Title: GNG10 Guanine nucleotide-binding protein subunit gamma in Sus scrofa

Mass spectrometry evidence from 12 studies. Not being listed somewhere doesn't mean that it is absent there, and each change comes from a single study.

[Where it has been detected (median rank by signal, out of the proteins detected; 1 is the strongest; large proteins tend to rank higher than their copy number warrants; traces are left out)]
  longissimus dorsi muscle	no. 1100 of 5100 (1 study)
  pancreas	no. 1900 of 6900 (1 study)
  lung	no. 1600 of 4600 (1 study)
  airway leukocytes	no. 1400 of 2400 (1 study)
  lung lower lobe	no. 1800 of 3200 (1 study)
  lung upper lobe	no. 1800 of 2900 (1 study)
  caudate nucleus	no. 2500 of 5100 (1 study)
  liver	no. 3200 of 5600 (1 study)
  endometrium	no. 3100 of 5100 (1 study)
  cerebral cortex	no. 3000 of 4600 (1 study)
  anterior pituitary cells	no. 3800 of 6400 (1 study)
  pancreatic ductal organoids	no. 5200 of 8300 (1 study)

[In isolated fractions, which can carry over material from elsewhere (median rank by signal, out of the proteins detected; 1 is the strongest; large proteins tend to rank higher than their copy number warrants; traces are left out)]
  seminal plasma, extracellular vesicles	no. 280 of 1200 (1 study)

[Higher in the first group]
  backfat of Ningxiang barrow pigs; 360 days vs 60 days of age: 1.7-fold (n=3)

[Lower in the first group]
  longissimus dorsi muscle of large-body Lijiang pigs; 6 months vs 0 months old, large-body Lijiang pigs: 3.3-fold (n=3)
  longissimus dorsi muscle of small-body Lijiang pigs; 6 months vs 0 months old, small-body Lijiang pigs: 1.6-fold (n=3)